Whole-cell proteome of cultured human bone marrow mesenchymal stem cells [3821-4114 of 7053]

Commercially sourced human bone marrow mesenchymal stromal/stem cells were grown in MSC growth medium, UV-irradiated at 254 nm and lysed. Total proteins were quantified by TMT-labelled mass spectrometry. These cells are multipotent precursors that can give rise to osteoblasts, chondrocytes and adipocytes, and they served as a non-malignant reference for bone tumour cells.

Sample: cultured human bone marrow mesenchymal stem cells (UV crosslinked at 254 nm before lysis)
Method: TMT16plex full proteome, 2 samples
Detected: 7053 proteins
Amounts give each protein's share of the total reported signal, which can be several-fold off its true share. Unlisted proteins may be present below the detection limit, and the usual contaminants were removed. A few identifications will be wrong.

Rank	Gene	Accession	Protein name	Abundance (ppm)	Seen in
3821	MMAB	Q96EY8	Corrinoid adenosyltransferase MMAB	50	2/2
3822	DENND10	Q8TCE6	DENN domain-containing protein 10	50	2/2
3823	SPG21	Q9NZD8	Maspardin	50	2/2
3824	ISG20L2	Q9H9L3	Interferon-stimulated 20 kDa exonuclease-like 2	50	2/2
3825	CNOT9	Q92600	CCR4-NOT transcription complex subunit 9	50	2/2
3826	FGD4	B7Z493	FYVE, RhoGEF and PH domain-containing protein 4	50	2/2
3827	ATG5	Q9H1Y0	Autophagy protein 5	50	2/2
3828	BTN2A1	Q7KYR7	Butyrophilin subfamily 2 member A1	50	2/2
3829	SMPD4	H7BXF4	Sphingomyelin phosphodiesterase 4	50	2/2
3830	GMPR2	A0A087WWM4	GMP reductase	50	2/2
3831	NMRAL1	Q9HBL8	NmrA-like family domain-containing protein 1	50	2/2
3832	APLP2	Q06481	Amyloid beta precursor like protein 2	50	2/2
3833	ASPSCR1	Q9BZE9	Tether containing UBX domain for GLUT4	50	2/2
3834	MEF2D	Q14814	Myocyte-specific enhancer factor 2D	50	2/2
3835	SPCS1	Q9Y6A9	Signal peptidase complex subunit 1	50	2/2
3836	MED12	Q93074	Mediator of RNA polymerase II transcription subunit 12	50	2/2
3837	SLC9A1	P19634	Sodium/hydrogen exchanger 1	50	2/2
3838	DOCK4	H0Y599	Dedicator of cytokinesis protein 4	50	2/2
3839	RNF113A	O15541	E3 ubiquitin-protein ligase RNF113A	50	2/2
3840	PLS1	Q14651	Plastin-1	50	2/2
3841	L1RE1	Q9UN81	LINE-1 retrotransposable element ORF1 protein	50	2/2
3842	GATB	D6REA0	Glutamyl-tRNA(Gln) amidotransferase subunit B, mitochondrial	50	2/2
3843	MTX2	O75431	Metaxin-2	49	2/2
3844	PGGT1B	P53609	Geranylgeranyl transferase type-1 subunit beta	49	2/2
3845	MALT1	Q9UDY8	Mucosa-associated lymphoid tissue lymphoma translocation protein 1	49	2/2
3846	FBXO9	Q9UK97	F-box only protein 9	49	2/2
3847	PIK3CA	P42336	Phosphatidylinositol 4,5-bisphosphate 3-kinase catalytic subunit alpha isoform	49	2/2
3848	VAMP5	O95183	Vesicle-associated membrane protein 5	49	2/2
3849	GGPS1	O95749	Geranylgeranyl pyrophosphate synthase	49	2/2
3850	SYNPO	Q8N3V7	Synaptopodin	49	2/2
3851	CDK9	P50750	Cyclin-dependent kinase 9	49	2/2
3852	ABHD11	Q8NFV4	sn-1-specific diacylglycerol lipase ABHD11	49	2/2
3853	VKORC1L1	Q8N0U8	Vitamin K epoxide reductase complex subunit 1-like protein 1	49	2/2
3854	RPS27L	C9JLI6	40S ribosomal protein S27	49	2/2
3855	HAGH	H3BPK3	Hydroxyacylglutathione hydrolase, mitochondrial	49	2/2
3856	RRAGC	Q9HB90	Ras-related GTP-binding protein C	49	2/2
3857	PUS7L	Q9H0K6	Pseudouridylate synthase PUS7L	49	2/2
3858	MAPK9	P45984	Mitogen-activated protein kinase 9	49	2/2
3859	STIM2	H0Y860	Stromal interaction molecule 2	49	2/2
3860	SNAPIN	O95295	SNARE-associated protein Snapin	49	2/2
3861	RPAP1	Q9BWH6	RNA polymerase II-associated protein 1	49	2/2
3862	ABCB6	H7BXK9	ATP-binding cassette sub-family B member 6, mitochondrial	49	2/2
3863	FMR1	Q06787	Fragile X messenger ribonucleoprotein 1	49	2/2
3864	PIR	O00625	Pirin	49	2/2
3865	CADM1	A0A087WZR6	Cell adhesion molecule 1	49	2/2
3866	ACP1	P24666	Low molecular weight phosphotyrosine protein phosphatase	49	2/2
3867	NSMCE3	Q96MG7	Non-structural maintenance of chromosomes element 3 homolog	49	2/2
3868	AP4E1	Q9UPM8	AP-4 complex subunit epsilon-1	49	2/2
3869	STX16	O14662	Syntaxin-16	49	2/2
3870	ANAPC2	Q9UJX6	Anaphase-promoting complex subunit 2	49	2/2
3871	TANGO6	Q9C0B7	Transport and Golgi organization protein 6 homolog	49	2/2
3872	EHHADH	Q08426	Peroxisomal bifunctional enzyme	49	2/2
3873	PCCB	C9JQS9	Propionyl-CoA carboxylase beta chain, mitochondrial	49	2/2
3874	NLRP10	Q86W26	NACHT, LRR and PYD domains-containing protein 10	49	2/2
3875	RFT1	B5MDE0	Protein RFT1 homolog	49	2/2
3876	NSMAF	Q92636	Protein FAN	48	2/2
3877	PTGFRN	Q9P2B2	Prostaglandin F2 receptor negative regulator	48	2/2
3878	CIC	I3L2J0	Protein capicua homolog	48	2/2
3879	ZC3HC1	C9J0I9	Nuclear-interacting partner of ALK	48	2/2
3880	ADO	Q96SZ5	2-aminoethanethiol dioxygenase	48	2/2
3881	TTC1	Q99614	Tetratricopeptide repeat protein 1	48	2/2
3882	CASP8	A0A0A0MS31	Caspase-8	48	2/2
3883	PAPD5	H3BQM0	Non-canonical poly(A) RNA polymerase PAPD5	48	2/2
3884	TRUB1	Q8WWH5	Pseudouridylate synthase TRUB1	48	2/2
3885	SMC6	Q96SB8	Structural maintenance of chromosomes protein 6	48	2/2
3886	UBE2D1	P51668	Ubiquitin-conjugating enzyme E2 D1	48	2/2
3887	NDUFS8	E9PPW7	NADH dehydrogenase [ubiquinone] iron-sulfur protein 8, mitochondrial	48	2/2
3888	CHID1	E9PKF1	Chitinase domain-containing protein 1	48	2/2
3889	AKT2	P31751	RAC-beta serine/threonine-protein kinase	48	2/2
3890	NUP88	Q99567	Nuclear pore complex protein Nup88	48	2/2
3891	SDF2L1	Q9HCN8	Stromal cell-derived factor 2-like protein 1	48	2/2
3892	GTF2H4	Q92759	General transcription factor IIH subunit 4	48	2/2
3893	MRPL48	F5H702	39S ribosomal protein L48, mitochondrial	48	2/2
3894	MGME1	Q9BQP7	Mitochondrial genome maintenance exonuclease 1	48	2/2
3895	RRM2B	A0A0C4DGZ6	Ribonucleoside-diphosphate reductase subunit M2 B	48	2/2
3896	MARK3	A0A0A0MSZ1	MAP/microtubule affinity-regulating kinase 3	48	2/2
3897	WDR74	Q6RFH5	WD repeat-containing protein 74	48	2/2
3898	ARMC10	Q8N2F6	Armadillo repeat-containing protein 10	48	2/2
3899	MAEA	D6RE80	Macrophage erythroblast attacher	48	2/2
3900	SENP3	Q9H4L4	Sentrin-specific protease 3	48	1/2
3901	HMGCR	P04035	3-hydroxy-3-methylglutaryl-coenzyme A reductase	48	2/2
3902	DNAJC19	Q96DA6	Mitochondrial import inner membrane translocase subunit TIM14	48	2/2
3903	DOCK9	A0A0A0MSY4	Dedicator of cytokinesis protein 9	48	2/2
3904	TIMELESS	Q9UNS1	Protein timeless homolog	48	2/2
3905	FAM83G	A6ND36	Protein FAM83G	48	2/2
3906	IRGQ	Q8WZA9	Immunity-related GTPase family Q protein	48	2/2
3907	STX7	O15400	Syntaxin-7	48	2/2
3908	MRTFB	Q9ULH7	Myocardin-related transcription factor B	48	2/2
3909	NAV3	Q8IVL0	Neuron navigator 3	48	2/2
3910	NSMCE4A	Q9NXX6	Non-structural maintenance of chromosomes element 4 homolog A	48	2/2
3911	TOPBP1	Q92547	DNA topoisomerase 2-binding protein 1	48	2/2
3912	USP19	O94966	Ubiquitin carboxyl-terminal hydrolase 19	48	2/2
3913	RBMXL1	Q96E39	RNA binding motif protein, X-linked-like-1	47	2/2
3914	PPOX	P50336	Protoporphyrinogen oxidase	47	2/2
3915	GLUL	P15104	Glutamine synthetase	47	2/2
3916	ITPR2	Q14571	Inositol 1,4,5-trisphosphate-gated calcium channel ITPR2	47	2/2
3917	S100A16	Q96FQ6	Protein S100-A16	47	2/2
3918	TNRC6A	H7C269	Trinucleotide repeat-containing gene 6A protein	47	2/2
3919	MED15	Q96RN5	Mediator of RNA polymerase II transcription subunit 15	47	2/2
3920	PTPN13	Q12923	Tyrosine-protein phosphatase non-receptor type 13	47	2/2
3921	MOCS3	O95396	Adenylyltransferase and sulfurtransferase MOCS3	47	2/2
3922	MRPS33	C9JBY7	28S ribosomal protein S33, mitochondrial	47	2/2
3923	SQSTM1	Q13501	Sequestosome-1	47	2/2
3924	IPO13	O94829	Importin-13	47	2/2
3925	UBTD1	Q9HAC8	Ubiquitin domain-containing protein 1	47	2/2
3926	FUNDC2	Q9BWH2	FUN14 domain-containing protein 2	47	2/2
3927	LEO1	Q8WVC0	RNA polymerase-associated protein LEO1	47	2/2
3928	ARHGEF28	Q8N1W1	Rho guanine nucleotide exchange factor 28	47	2/2
3929	VPS13A	Q96RL7	Intermembrane lipid transfer protein VPS13A	47	2/2
3930	BRD8	B5MCW3	Bromodomain-containing protein 8	47	2/2
3931	TNPO2	O14787	Transportin-2	47	2/2
3932	TRAPPC2L	A0A0B4J294	Trafficking protein particle complex subunit 2-like protein	47	2/2
3933	NUDT16L1	K7EIN2	Protein syndesmos	47	2/2
3934	CCNB1	E9PC90	G2/mitotic-specific cyclin-B1	47	2/2
3935	NPC2	E7EMS2	Epididymal secretory protein E1	47	2/2
3936	FOXRED1	Q96CU9	FAD-dependent oxidoreductase domain-containing protein 1	47	2/2
3937	SLC38A1	F8VX04	Sodium-coupled neutral amino acid transporter 1	47	2/2
3938	DVL2	I3L2N2	Segment polarity protein dishevelled homolog DVL-2	47	2/2
3939	LENG8	Q96PV6	Leukocyte receptor cluster member 8	47	2/2
3940	RLIG1	Q8N999	RNA ligase 1	47	2/2
3941	CDYL	Q9Y232	Chromodomain Y-like protein	47	2/2
3942	PHKA2	P46019	Phosphorylase b kinase regulatory subunit alpha, liver isoform	47	2/2
3943	XPO6	Q96QU8	Exportin-6	47	2/2
3944	HAUS3	Q68CZ6	HAUS augmin-like complex subunit 3	47	2/2
3945	PCNT	O95613	Pericentrin	47	2/2
3946	RAB22A	Q9UL26	Ras-related protein Rab-22A	47	2/2
3947	GTF2H1	P32780	General transcription factor IIH subunit 1	47	2/2
3948	TTC13	Q8NBP0	Tetratricopeptide repeat protein 13	47	2/2
3949	RABAC1	M0R3D4	Prenylated Rab acceptor protein 1	47	2/2
3950	CTCF	P49711	Transcriptional repressor CTCF	47	2/2
3951	ROBO1	A0A087WTM1	Roundabout homolog 1	47	2/2
3952	SNX8	Q9Y5X2	Sorting nexin-8	47	2/2
3953	GNAI3	P08754	Guanine nucleotide-binding protein G(i) subunit alpha-3	47	2/2
3954	YEATS4	F8W0J4	YEATS domain-containing protein 4	47	2/2
3955	SIN3B	O75182	Paired amphipathic helix protein Sin3b	47	2/2
3956	MRPL11	Q9Y3B7	Large ribosomal subunit protein uL11m	47	2/2
3957	TDP1	Q9NUW8	Tyrosyl-DNA phosphodiesterase 1	47	2/2
3958	QSER1	Q2KHR3	Glutamine and serine-rich protein 1	47	2/2
3959	CEP97	E9PG22	Centrosomal protein of 97 kDa	47	2/2
3960	APIP	Q96GX9	Methylthioribulose-1-phosphate dehydratase	46	2/2
3961	OPLAH	O14841	5-oxoprolinase	46	2/2
3962	TACC1	O75410	Transforming acidic coiled-coil-containing protein 1	46	2/2
3963	VANGL1	Q8TAA9	Vang-like protein 1	46	2/2
3964	PRPF39	Q86UA1	Pre-mRNA-processing factor 39	46	2/2
3965	TMEM230	Q96A57	Transmembrane protein 230	46	2/2
3966	CDC123	O75794	Translation initiation factor eIF2 assembly protein	46	2/2
3967	CIAO1	O76071	Probable cytosolic iron-sulfur protein assembly protein CIAO1	46	2/2
3968	AFF4	Q9UHB7	AF4/FMR2 family member 4	46	2/2
3969	PPIL3	Q9H2H8	Peptidyl-prolyl cis-trans isomerase-like 3	46	2/2
3970	RFX1	P22670	MHC class II regulatory factor RFX1	46	2/2
3971	TIAL1	Q01085	Nucleolysin TIAR	46	2/2
3972	ANKRD52	Q8NB46	Serine/threonine-protein phosphatase 6 regulatory ankyrin repeat subunit C	46	2/2
3973	COMMD4	H3BM91	COMM domain-containing protein 4	46	2/2
3974	ARPP19	H3BMD8	cAMP-regulated phosphoprotein 19	46	2/2
3975	DDX49	Q9Y6V7	Probable ATP-dependent RNA helicase DDX49	46	2/2
3976	TTC5	Q8N0Z6	Tetratricopeptide repeat protein 5	46	2/2
3977	TCF20	Q9UGU0	Transcription factor 20	46	2/2
3978	GINS4	Q9BRT9	DNA replication complex GINS protein SLD5	46	2/2
3979	TDRD7	Q8NHU6	Tudor domain-containing protein 7	46	2/2
3980	EBP	C9J719	3-beta-hydroxysteroid-Delta(8),Delta(7)-isomerase	46	2/2
3981	YTHDF1	Q9BYJ9	YTH domain-containing family protein 1	46	2/2
3982	REEP4	Q9H6H4	Receptor expression-enhancing protein 4	46	2/2
3983	CD9	G8JLH6	Tetraspanin	46	2/2
3984	ACSF3	Q4G176	Malonate--CoA ligase ACSF3, mitochondrial	46	2/2
3985	COMMD2	F8WBW1	COMM domain-containing protein 2	46	2/2
3986	PTPRM	E7EPS8	Receptor-type tyrosine-protein phosphatase mu	46	2/2
3987	EP400	Q96L91	E1A-binding protein p400	46	2/2
3988	CROCC	Q5TZA2	Rootletin	46	2/2
3989	RNF114	A0A096LNV3	E3 ubiquitin-protein ligase RNF114	46	2/2
3990	GTPBP6	O43824	Putative GTP-binding protein 6	46	2/2
3991	CEP135	Q66GS9	Centrosomal protein of 135 kDa	46	2/2
3992	MTMR12	Q9C0I1	Myotubularin-related protein 12	46	2/2
3993	PRKACB	P22694	cAMP-dependent protein kinase catalytic subunit beta	46	2/2
3994	MRPS12	O15235	Small ribosomal subunit protein uS12m	46	2/2
3995	TAX1BP3	O14907	Tax1-binding protein 3	46	2/2
3996	RAB43	Q86YS6	Ras-related protein Rab-43	46	2/2
3997	MRPS24	Q96EL2	Small ribosomal subunit protein uS3m	45	2/2
3998	SPEN	Q96T58	Msx2-interacting protein	45	2/2
3999	PITPNC1	A0A0C4DGP0	Cytoplasmic phosphatidylinositol transfer protein 1	45	2/2
4000	POLR3E	A0A0C4DH01	DNA-directed RNA polymerase III subunit RPC5	45	2/2
4001	BUD13	Q9BRD0	BUD13 homolog	45	2/2
4002	ENO2	P09104	Gamma-enolase	45	2/2
4003	MRPS28	Q9Y2Q9	Small ribosomal subunit protein bS1m	45	2/2
4004	ANTXR2	P58335	Anthrax toxin receptor 2	45	2/2
4005	TAOK2	Q9UL54	Serine/threonine-protein kinase TAO2	45	2/2
4006	PDLIM3	A0A087WYF8	PDZ and LIM domain protein 3	45	2/2
4007	WIPI2	Q9Y4P8	WD repeat domain phosphoinositide-interacting protein 2	45	2/2
4008	ARL8B	Q9NVJ2	ADP-ribosylation factor-like protein 8B	45	2/2
4009	TMEM209	Q96SK2	Transmembrane protein 209	45	2/2
4010	RUFY2	H0YD93	RUN and FYVE domain-containing protein 2	45	2/2
4011	ZNF148	Q9UQR1	Zinc finger protein 148	45	2/2
4012	TYW1	Q9NV66	S-adenosyl-L-methionine-dependent tRNA 4-demethylwyosine synthase TYW1	45	2/2
4013	INTS14	B4DJL6	Integrator complex subunit 14	45	2/2
4014	ATL1	Q8WXF7	Atlastin-1	45	2/2
4015	CTBS	Q01459	Di-N-acetylchitobiase	45	2/2
4016	CLP1	E9PL17	Polyribonucleotide 5'-hydroxyl-kinase Clp1	45	2/2
4017	URB2	Q14146	Unhealthy ribosome biogenesis protein 2 homolog	45	2/2
4018	ZNF281	Q9Y2X9	Zinc finger protein 281	45	2/2
4019	GAA	P10253	Lysosomal alpha-glucosidase	45	2/2
4020	AOX1	Q06278	Aldehyde oxidase	45	2/2
4021	ARHGAP24	D6RCP5	Rho GTPase-activating protein 24	45	2/2
4022	KIF13B	Q9NQT8	Kinesin-like protein KIF13B	45	2/2
4023	ERI1	Q8IV48	3'-5' exoribonuclease 1	45	2/2
4024	CCS	J3KNF4	Copper chaperone for superoxide dismutase	45	2/2
4025	SEC11C	B4DI03	Signal peptidase complex catalytic subunit SEC11	45	2/2
4026	PCBD1	P61457	Pterin-4-alpha-carbinolamine dehydratase	45	2/2
4027	BRK1	Q8WUW1	Protein BRICK1	45	2/2
4028	WDR55	Q9H6Y2	WD repeat-containing protein 55	45	2/2
4029	EFR3A	Q14156	Protein EFR3 homolog A	45	2/2
4030	SRRM1	A9Z1X7	Serine/arginine repetitive matrix protein 1	45	2/2
4031	NUMBL	A0A0C4DGH3	Numb-like protein	45	2/2
4032	EFNB1	P98172	Ephrin-B1	45	2/2
4033	FBXO30	Q8TB52	F-box only protein 30	45	2/2
4034	DAP	P51397	Death-associated protein 1	45	2/2
4035	PPP2R4	A6PVN5	Serine/threonine-protein phosphatase 2A activator	45	1/2
4036	PLAUR	Q03405	Urokinase plasminogen activator surface receptor	45	2/2
4037	CTNNAL1	Q9UBT7	Alpha-catulin	45	2/2
4038	SLC39A14	E5RFZ8	Zinc transporter ZIP14	45	2/2
4039	ATG4B	C9JQ72	Cysteine protease ATG4B	45	2/2
4040	TTC19	Q6DKK2	Tetratricopeptide repeat protein 19, mitochondrial	45	2/2
4041	ABHD10	Q9NUJ1	Palmitoyl-protein thioesterase ABHD10, mitochondrial	45	2/2
4042	USP11	G5E9A6	Ubiquitin carboxyl-terminal hydrolase 11	45	2/2
4043	JUNB	P17275	Transcription factor JunB	44	2/2
4044	RAMAC	Q9BTL3	RNA guanine-N7 methyltransferase activating subunit	44	2/2
4045	TSPAN4	A8MVV6	Tetraspanin	44	2/2
4046	GCNT1	Q02742	Beta-1,3-galactosyl-O-glycosyl-glycoprotein beta-1,6-N-acetylglucosaminyltransferase	44	2/2
4047	AGPAT1	Q99943	1-acyl-sn-glycerol-3-phosphate acyltransferase alpha	44	2/2
4048	PSMB9	A2ACR1	Proteasome subunit beta type	44	2/2
4049	SPIN1	Q9Y657	Spindlin-1	44	2/2
4050	MKLN1	C9J7E8	Muskelin	44	2/2
4051	ALG8	Q9BVK2	Dolichyl pyrophosphate Glc1Man9GlcNAc2 alpha-1,3-glucosyltransferase	44	2/2
4052	TYMP	P19971	Thymidine phosphorylase	44	2/2
4053	CGAS	Q8N884	Cyclic GMP-AMP synthase	44	2/2
4054	PSME3IP1	Q9GZU8	PSME3-interacting protein	44	2/2
4055	IFT70A	Q86WT1	Intraflagellar transport protein 70A	44	2/2
4056	ATP1B1	P05026	Sodium/potassium-transporting ATPase subunit beta-1	44	2/2
4057	RPP40	O75818	Ribonuclease P protein subunit p40	44	2/2
4058	COX7C	D6R9Z7	Cytochrome c oxidase subunit 7C, mitochondrial	44	2/2
4059	CCND1	F5H437	G1/S-specific cyclin-D1	44	2/2
4060	ARSA	A0A0C4DFZ2	Arylsulfatase A	44	2/2
4061	NELFCD	H0UI80	Negative elongation factor C/D	44	2/2
4062	NDRG3	Q5TH30	NDRG family member 3, isoform CRA_c	44	2/2
4063	TUT4	Q5TAX3	Terminal uridylyltransferase 4	44	2/2
4064	TAF6	J3KR72	Transcription initiation factor TFIID subunit 6	44	2/2
4065	COPS8	E9PGT6	COP9 signalosome complex subunit 8	44	2/2
4066	WIPI1	Q5MNZ9	WD repeat domain phosphoinositide-interacting protein 1	44	2/2
4067	KIF20B	Q96Q89	Kinesin-like protein KIF20B	44	2/2
4068	VRK2	Q86Y07	Serine/threonine-protein kinase VRK2	44	2/2
4069	MYH15	Q9Y2K3	Myosin-15	44	2/2
4070	CHML	P26374	Rab proteins geranylgeranyltransferase component A 2	44	2/2
4071	EXOSC5	Q9NQT4	Exosome complex component RRP46	44	2/2
4072	KYAT1	B7Z4W5	Cysteine conjugate-beta lyase cytoplasmic (Glutamine transaminase K, kyneurenine aminotransferase), isoform CRA_b	44	2/2
4073	ZNFX1	Q9P2E3	NFX1-type zinc finger-containing protein 1	44	2/2
4074	TMED8	Q6PL24	Protein TMED8	44	2/2
4075	WIPF1	O43516	WAS/WASL-interacting protein family member 1	44	2/2
4076	TXNL4A	P83876	Thioredoxin-like protein 4A	44	2/2
4077	MTRR	Q9UBK8	Methionine synthase reductase	44	2/2
4078	CTSC	P53634	Dipeptidyl peptidase 1	44	2/2
4079	CERS2	Q96G23	Ceramide synthase 2	44	2/2
4080	SYNC	Q9H7C4	Syncoilin	44	2/2
4081	CWF19L1	Q69YN2	CWF19-like protein 1	43	2/2
4082	ARID2	Q68CP9	AT-rich interactive domain-containing protein 2	43	2/2
4083	TAF1C	Q15572	TATA box-binding protein-associated factor RNA polymerase I subunit C	43	2/2
4084	RABL2A	Q9UBK7	Rab-like protein 2A	43	2/2
4085	TUBA4A	P68366	Tubulin alpha-4A chain	43	2/2
4086	SUDS3	Q9H7L9	Sin3 histone deacetylase corepressor complex component SDS3	43	2/2
4087	MPI	F5GX71	Mannose-6-phosphate isomerase	43	2/2
4088	USP32	Q8NFA0	Ubiquitin carboxyl-terminal hydrolase 32	43	2/2
4089	UCHL3	A0A087WTB8	Ubiquitin carboxyl-terminal hydrolase	43	2/2
4090	TMEM192	Q8IY95	Transmembrane protein 192	43	2/2
4091	TTF2	Q9UNY4	Transcription termination factor 2	43	2/2
4092	ESS2	Q96DF8	Splicing factor ESS-2 homolog	43	2/2
4093	PINX1	Q96BK5	PIN2/TERF1-interacting telomerase inhibitor 1	43	2/2
4094	CD82	P27701	CD82 antigen	43	2/2
4095	ACTR8	H0Y849	Actin-related protein 8	43	2/2
4096	NDUFA8	P51970	NADH dehydrogenase [ubiquinone] 1 alpha subcomplex subunit 8	43	2/2
4097	MECP2	A0A087WXF0	Methyl-CpG-binding protein 2	43	2/2
4098	ARIH2	O95376	E3 ubiquitin-protein ligase ARIH2	43	2/2
4099	NFIX	K7EN08	Nuclear factor 1	43	2/2
4100	PHF23	Q9BUL5	PHD finger protein 23	43	2/2
4101	CPNE7	Q9UBL6	Copine-7	43	2/2
4102	CFAP20	Q9Y6A4	Cilia- and flagella-associated protein 20	43	2/2
4103	MTMR1	F8WA39	Myotubularin-related protein 1	43	2/2
4104	ZMYM2	Q9UBW7	Zinc finger MYM-type protein 2	43	2/2
4105	HARS2	P49590	Histidine--tRNA ligase, mitochondrial	43	2/2
4106	GSK3A	P49840	Glycogen synthase kinase-3 alpha	43	2/2
4107	CHPF2	G5E9W2	Chondroitin sulfate glucuronyltransferase	43	2/2
4108	DMXL1	F5H269	DmX-like protein 1	43	2/2
4109	ICT1	J3KS15	Peptidyl-tRNA hydrolase ICT1, mitochondrial	43	1/2
4110	ZFP91-CNTF	A0A0A6YYC7	HCG2042749, isoform CRA_d	43	2/2
4111	HSCB	Q8IWL3	Iron-sulfur cluster co-chaperone protein HscB	43	2/2
4112	INCENP	Q9NQS7	Inner centromere protein	43	2/2
4113	DSN1	Q9H410	Kinetochore-associated protein DSN1 homolog	43	2/2
4114	SRSF11	Q05519	Serine/arginine-rich splicing factor 11	43	2/2